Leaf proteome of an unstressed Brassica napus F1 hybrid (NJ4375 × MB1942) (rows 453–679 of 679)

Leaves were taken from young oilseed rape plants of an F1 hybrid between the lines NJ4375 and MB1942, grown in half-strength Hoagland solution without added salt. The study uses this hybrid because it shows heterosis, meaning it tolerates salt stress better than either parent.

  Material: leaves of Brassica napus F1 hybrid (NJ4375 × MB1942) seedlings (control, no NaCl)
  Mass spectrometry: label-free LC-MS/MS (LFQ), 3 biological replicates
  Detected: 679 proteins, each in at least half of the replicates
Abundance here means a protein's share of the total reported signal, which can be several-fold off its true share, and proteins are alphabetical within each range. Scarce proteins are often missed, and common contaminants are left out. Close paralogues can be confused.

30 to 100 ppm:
  A0A078C139 – Soluble inorganic pyrophosphatase 6
  A0A078CI95 – Fasciclin-like arabinogalactan protein 8 AtAGP8
  A0A078CJH5 – ATP synthase beta chain
  A0A078CNZ6 – Probable alpha-mannosidase
  A0A078D0F0 – Peptide methionine sulfoxide reductase B2
  A0A078D139 – Peroxidase
  A0A078D737 – Plastid-lipid-associated protein 6
  A0A078D820 – 5-methyltetrahydropteroyltriglutamate--homocysteine methyltransferase 2
  A0A078D8J7 – Mitochondrial outer membrane protein porin 3
  A0A078DDT7 – Metacaspase-4
  A0A078DDY1 – 50S ribosomal protein L13
  A0A078DH94 – Pectin acetylesterase 11
  A0A078DIY0 – Rhodanese-like/PpiC domain-containing protein 12
  A0A078DND2 – Arginase 2
  A0A078DQ12 – Thioredoxin-like protein AAED1
  A0A078DSM2 – Actin-8
  A0A078DWP6
  A0A078DZ59 – ATP-dependent Clp protease ATP-binding subunit CLPT2
  A0A078EB05 – Aconitate hydratase 3
  A0A078EB73 – Pectinesterase/pectinesterase inhibitor 3
  A0A078EKN6 – Glutamine synthetase cytosolic isozyme 1-1
  A0A078EUX7 – Peptide methionine sulfoxide reductase A4
  A0A078F2S1 – 5'-adenylylsulfate reductase 2
  A0A078F418 – Pectate lyase (EC 4.2.2.2)
  A0A078F4A0 – DPP6 N-terminal domain-like protein
  A0A078F565 – Elongation factor Ts
  A0A078F5X4 – Formate dehydrogenase (FDH) (EC 1.17.1.9)
  A0A078F7J0 – PsbP domain-containing protein 1
  A0A078FA61 – NAD(P)-binding Rossmann-fold superfamily protein
  A0A078FDA9 – Selenium-binding protein 1
  A0A078FER4 – BnaA09g40530D protein
  A0A078FHB3 – NAD(P)-linked oxidoreductase superfamily protein
  A0A078FMN3 – Dihydrolipoamide acetyltransferase
  A0A078FPW0 – Thylakoid lumenal 17.4 kDa protein(P17.4)
  A0A078FQL8 – 14-3-3-like protein GF14 omega
  A0A078FTH7 – Protein TIC110(Translocon at the inner envelope membrane of chloroplasts 110) (AtTIC110)
  A0A078FWM7 – T-complex protein 1 subunit gamma (TCP-1-gamma)
  A0A078G591 – Eukaryotic translation initiation factor 3 subunit H
  A0A078GFI9 – Heat shock protein 70 (Hsp 70) family protein
  A0A078GKX8 – 60S ribosomal protein L9-2
  A0A078GQL6 – Dynamin-related protein 1A (Dynamin-like protein 1)
  A0A078GY56 – Anther-specific proline-rich protein APG
  A0A078H3P5 – FAD/NAD(P)-binding oxidoreductase family protein
  A0A078H4F2 – Glycine cleavage system H protein 1
  A0A078H5R4 – TATA binding protein associated factor 6b isoform 4
  A0A078HB40 – ATP-dependent Clp protease proteolytic subunit-related protein 4
  A0A078HG51 – Nitrilase 2 (EC 3.5.5.1)
  A0A078HGM9 – Elongation factor P (EF-P) family protein (Putative elongation factor P
  A0A078HHJ9 – Superoxide dismutase (EC 1.15.1.1)
  A0A078HI71 – 40S ribosomal protein S13-2
  A0A078HKL5 – Imidazole glycerol phosphate synthase hisHF(IGP synthase)
  A0A078HR70 – Glutamate decarboxylase 2 (GAD 2) (EC 4.1.1.15)
  A0A078HU02 – Plastidial pyruvate kinase 1(EC 2.7.1.40)
  A0A078HUW3 – RGG repeats nuclear RNA binding protein C
  A0A078HVT7 – Prohibitin-3(Atphb3)
  A0A078HX00 – 40S ribosomal protein S3a-2
  A0A078HY95 – Protein SUPPRESSOR OF QUENCHING 1(EC 3.1.3.-)
  A0A078I1H0 – 60S ribosomal protein L23 (Protein EMBRYO DEFECTIVE 2171)
  A0A078I2C5 – Aldehyde dehydrogenase family 2 member B4
  A0A078I3I7 – Urease accessory protein G
  A0A078I8U9 – Soluble inorganic pyrophosphatase 2 (EC 3.6.1.1)
  A0A078I995 – Bifunctional dTDP-4-dehydrorhamnose 3,5-epimerase/dTDP-4-dehydrorhamnose reductase (EC 1.1.1.133)
  A0A078I9P7 – Insulinase (Peptidase family M16) protein
  A0A078IMD0 – NAD-dependent malic enzyme 2 (EC 1.1.1.39)
  A0A078IMW8 – Dicarboxylate diiron protein, putative (Crd1)
  A0A078IT30 – 40S ribosomal protein S7-2
  A0A078J017 – Adenine phosphoribosyl transferase 1
  A0A078J0V4 – Probable glutamyl endopeptidase(EC 3.4.21.-)
  A0A078J1V7 – NAD(P)-linked oxidoreductase superfamily protein
  A0A078J3A2 – Proteasome subunit beta type (EC 3.4.25.1)
  A0A078J4P2 – Aluminum induced protein with YGL and LRDR motifs
  A0A078J609 – 26S proteasome regulatory subunit 6B homolog
  A0A078J784 – Aspartate aminotransferase(EC 2.6.1.1)
  A0A078J995 – Mitochondrial outer membrane protein porin 3
  A0A078JKZ0 – Malate dehydrogenase 2
  A0A078JR60 – APS1
  A0A078JRE0 – Gamma carbonic anhydrase-like 2(AtCAL2) (GAMMA CAL2)
  A0A078JRK8 – Photosystem I reaction center subunit IV A
  A0A078JSG6 – 4-coumarate--CoA ligase-like 7 (EC 6.2.1.-)
  A0A078JXN5 – Soluble inorganic pyrophosphatase 6(EC 3.6.1.1)
  A0A078JYX6 – ADP-glucose pyrophosphorylase small subunit 2
  A0A078K179 – Glucose-6-phosphate 1-dehydrogenase 1 (EC 1.1.1.49)
  A0A0A7P8F0 – Beta carbonic anhydrase 4 (AtbCA4) (AtbetaCA4) (EC 4.2.1.1)
  A0A0H4AKW3 – Gamma-aminobutyrate transaminase POP2 (EC 2.6.1.96)
  D1L8R4 – Photosystem II CP47 reaction center protein (PSII 47 kDa protein) (Protein CP-47)
  D1L8R8 – Cytochrome b6
  P93065 – Myrosinase binding protein
  Q42625 – Glutamine synthetase cytosolic isozyme 1-1 (EC 6.3.1.2)
  Q6R1M8 – Proteasome subunit beta type (EC 3.4.25.1)
  Q93X62 – 3-oxoacyl-[acyl-carrier-protein] reductase 1, chloroplastic
  Q94IA5 – Glutamate dehydrogenase 2
  Q96539 – 10 kDa chaperonin

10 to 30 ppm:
  A0A078BVX4 – Lysine-ketoglutarate reductase/saccharopine dehydrogenase bifunctional enzyme
  A0A078BW91 – Cyclase-associated protein 1
  A0A078C2Q1 – ATP synthase subunit O
  A0A078CB24 – Glutathione S-transferase L2
  A0A078CFD3 – Uncharacterized protein At2g17340
  A0A078CHH0 – AIG2-like protein A
  A0A078CLX0 – Probable carboxylesterase 13
  A0A078CTS9 – Auxin-responsive GH3 family protein
  A0A078CU51 – RNA-binding (RRM/RBD/RNP motifs) family protein
  A0A078CW69 – Porphobilinogen deaminase
  A0A078CXR7 – NADPH-dependent thioredoxin reductase 3 NTR3
  A0A078CXT7 – 60S ribosomal protein L10-1
  A0A078CYI7 – Aleurain-like protease
  A0A078D7L2 – Cyanate hydratase Cyanase
  A0A078DGK5 – Protein disulfide isomerase-like 1-2
  A0A078DII3 – PsbP domain-containing protein 4
  A0A078DP62 – 5'-methylthioadenosine/S-adenosylhomocysteine nucleosidase
  A0A078DXL8 – Puromycin-sensitive aminopeptidase
  A0A078E092 – Glutathione reductase
  A0A078E0S4 – Plant basic secretory protein (BSP) family protein
  A0A078E1N0 – 3-phosphoshikimate 1-carboxyvinyltransferase
  A0A078E1U7 – Eukaryotic aspartyl protease family protein
  A0A078E2B5 – Probable 3-hydroxyisobutyrate dehydrogenase-like 1
  A0A078E2M7 – Light-harvesting complex-like protein OHP2
  A0A078E3D6 – p-loop containing nucleoside triphosphate hydrolases superfamily protein
  A0A078E3F9 – Magnesium-chelatase subunit ChlD
  A0A078EDI6 – Tubulin beta-3 chain
  A0A078EEE0 – NAD(P)-binding Rossmann-fold superfamily protein
  A0A078EFV5 – Photosystem I P700 chlorophyll a apoprotein A2 (EC 1.97.1.12)
  A0A078EKT7 – Photosystem II CP43 reaction center protein
  A0A078EME4 – Phosphatase IMPL1
  A0A078ER91 – Dynamin-2A
  A0A078ES56 – Probable phosphoglucomutase
  A0A078EX55 – ATP-dependent zinc metalloprotease FTSH 8
  A0A078F077 – Senescence/dehydration-associated protein-like protein
  A0A078F101 – Chloroplastic import inner membrane translocase subunit HP30-1
  A0A078F2D4 – Monothiol glutaredoxin-S14(AtGRXcp) (AtGrxS14)
  A0A078F507 – T-complex protein 1 subunit eta (Chaperonin CCT7)
  A0A078F857 – Pectin acetylesterase (EC 3.1.1.-)
  A0A078FAH6 – Ubiquitin-40S ribosomal protein S27a-3
  A0A078FDD6 – Peptidyl-prolyl cis-trans isomerase CYP28
  A0A078FED1 – ACT domain-containing protein
  A0A078FFY9 – T19F6.7 protein
  A0A078FGB7 – Acyl-CoA-binding domain-containing protein 6
  A0A078FGQ0 – 50S ribosomal protein L15(CL15)
  A0A078FJF0 – Pyruvate kinase (EC 2.7.1.40)
  A0A078FV37 – BolA-like family protein
  A0A078FWN9 – Chaperonin CPN60-like 1(HSP60-like 1)
  A0A078FZW7 – Tryptophan synthase beta chain 1(EC 4.2.1.20)
  A0A078GA43 – Alternative NAD(P)H-ubiquinone oxidoreductase C1 (EC 1.6.5.9)
  A0A078GD41 – D-3-phosphoglycerate dehydrogenase 3(EC 1.1.1.95)
  A0A078GHH7 – 3-oxo-Delta(4,5)-steroid 5-beta-reductase (EC 1.3.1.3)
  A0A078GIJ9 – Fe(3+)-Zn(2+) purple acid phosphatase 12
  A0A078GIL3 – 26S proteasome regulatory subunit 10B homolog A
  A0A078GL74 – Mitochondrial import receptor subunit TOM40-1
  A0A078GPG4 – CAP160 protein
  A0A078GPW1 – Alpha-soluble NSF attachment protein 2 (Alpha-SNAP2)
  A0A078GQS1 – 26S proteasome regulatory subunit 6A homolog A
  A0A078GT28 – Beta carbonic anhydrase 5(AtbCA5) (AtbetaCA5) (EC 4.2.1.1)
  A0A078GT97 – EMBRYO DEFECTIVE 3147
  A0A078GUT8 – Protochlorophyllide reductase B (EC 1.3.1.33)
  A0A078GYP7 – Thioredoxin reductase 2 (EC 1.8.1.9)
  A0A078H7C1 – Importin subunit alpha-2 (IMPa-2)
  A0A078H7D0 – Inosine-5'-monophosphate dehydrogenase 2 (EC 1.1.1.205)
  A0A078H7X0 – Ribosomal protein L7Ae-like
  A0A078H8H5 – [Fructose-bisphosphate aldolase]-lysine N-methyltransferase(EC 2.1.1.259)
  A0A078HD31 – At3g02090 protein
  A0A078HET1 – Aldehyde dehydrogenase family 2 member B4(EC 1.2.1.3)
  A0A078HK06 – Probable pterin-4-alpha-carbinolamine dehydratase
  A0A078HVL1 – 50S ribosomal protein L21(CL21)
  A0A078HWM8 – Phosphorylcholine cytidylyltransferase
  A0A078HXL2 – 14-3-3-like protein GF14 psi
  A0A078I1Y7 – Malate dehydrogenase 2
  A0A078I2I8 – Alanine--tRNA ligase (EC 6.1.1.7)
  A0A078I2L0 – Flavone 3'-O-methyltransferase 1(EC 2.1.1.42)
  A0A078I4I1 – Guanosine nucleotide diphosphate dissociation inhibitor 2 (AtGDI2)
  A0A078I6V6 – Assimilatory sulfite reductase (ferredoxin)(AtSiR) (EC 1.8.7.1)
  A0A078IC92 – Translation initiation factor IF-2
  A0A078IN19 – Aluminum induced protein with YGL and LRDR motifs
  A0A078IVG9 – DnaJ/Hsp40 cysteine-rich domain superfamily protein
  A0A078IZY9 – E3 ubiquitin-protein ligase UPL2 (Ubiquitin-protein ligase 2) (EC 2.3.2.26)
  A0A078J2P8 – 3-hydroxyisobutyryl-CoA hydrolase 1 (EC 3.1.2.4)
  A0A078J5R3 – Sorbitol dehydrogenase (EC 1.1.1.14)
  A0A078J6M0 – SOUL heme-binding family protein
  A0A078J7H6 – Phosphatase IMPL1(EC 3.1.3.25)
  A0A078J904 – Cysteine proteinase RD21A (EC 3.4.22.-)
  A0A078J9Q1 – UDP-arabinopyranose mutase 1 (EC 5.4.99.30)
  A0A078JGW9 – Aspartate aminotransferase isozyme 1
  A0A078JI52 – Plasma-membrane associated cation-binding protein 1
  A0A078JJ77 – Gamma carbonic anhydrase 2(AtCA2) (GAMMA CA2) (EC 4.2.1.-)
  A0A078JMF8 – Acetylornithine aminotransferase (ACOAT) (EC 2.6.1.11)
  A0A078JPM9 – 26S proteasome non-ATPase regulatory subunit 8 homolog A
  A0A078K0J7 – GDSL esterase/lipase
  A0A078K1K4 – Nuclear transport factor 2B
  D1L8U6 – 30S ribosomal protein S15
  P39867 – Nitrate reductase [NADH], clone PBNBR1405
  Q6QIW1 – Acetyl-coenzyme A carboxylase carboxyl transferase subunit alpha(ACCase subunit alpha) (EC 2.1.3.15)
  Q7Y0H9 – 40S ribosomal protein S6-1
  Q96337 – Long-chain-fatty-acid--[acyl-carrier-protein] ligase AEE15(EC 6.2.1.20)
  Q9FUM5 – Stress-induced protein KIN2
  S5Q913 – Aquaporin PIP1-2 (AtPIP1-2)
  T2C628 – Phospholipase D alpha 1 (AtPLDalpha1) (PLD alpha 1) (EC 3.1.4.4)

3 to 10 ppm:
  A0A075MAZ2 – Delta-1-pyrroline-5-carboxylate synthase
  A0A078BSG1 – Uridine 5'-monophosphate synthase UMP synthase
  A0A078BVH9
  A0A078C2C3 – Aspartate aminotransferase 3
  A0A078CMX2 – Cell division protein FtsZ homolog 2-2
  A0A078CNA5 – Tryptophan synthase alpha chain
  A0A078D4Z1 – Probable plastid-lipid-associated protein 3
  A0A078D8F6 – Protein TIC 40
  A0A078DAM4 – Uncharacterized protein
  A0A078E126 – Arginine--tRNA ligase
  A0A078EXH4 – Probable acyl-CoA dehydrogenase IBR3
  A0A078F385 – Phosphoribosylformylglycinamidine cyclo-ligase(EC 6.3.3.1)
  A0A078F604 – Adenine nucleotide alpha hydrolases-like superfamily protein
  A0A078F689 – Clathrin heavy chain 1
  A0A078F7G0 – Alpha/beta-Hydrolases superfamily protein
  A0A078FGM1 – Fructose-bisphosphate aldolase 1
  A0A078GLU9 – 6-phosphogluconate dehydrogenase(EC 1.1.1.44)
  A0A078H0N7 – Heat shock 70 kDa protein 17
  A0A078H1K3 – AICARFT/IMPCHase bienzyme family protein
  A0A078HK35 – Peroxidase 32 (Atperox P32) (EC 1.11.1.7)
  A0A078I603 – Aspartyl aminopeptidase (Aspartyl aminopeptidase-like protein)
  A0A078IDE0 – Dihydroneopterin aldolase 1 (EC 4.1.2.25)
  A0A078IVK1 – Adenine nucleotide alpha hydrolases-like superfamily protein
  A0A078IVN3 – Protein STRICTOSIDINE SYNTHASE-LIKE 9 (AtSSL9)
  A0A078IXU2 – Isovaleryl-CoA dehydrogenase(IVD) (EC 1.3.8.4)
  A0A078JA90 – Fatty acid 2-hydroxylase 2
  A0A078JNC3 – Berberine bridge enzyme-like 16 (EC 1.1.1.-)
  P39868 – Nitrate reductase [NADH], clone PBNBR1412
  Q05767 – Acetolactate synthase(EC 2.2.1.6)

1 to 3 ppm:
  A0A078DJZ3 – SPFH/Band 7/PHB domain-containing membrane-associated protein family
  A0A078FUA8 – Sucrose synthase 1 (EC 2.4.1.13)
  A0A078H5V1 – Subtilisin-like protease SBT1.4 (EC 3.4.21.-)
  A0A078IH81 – Uncharacterized protein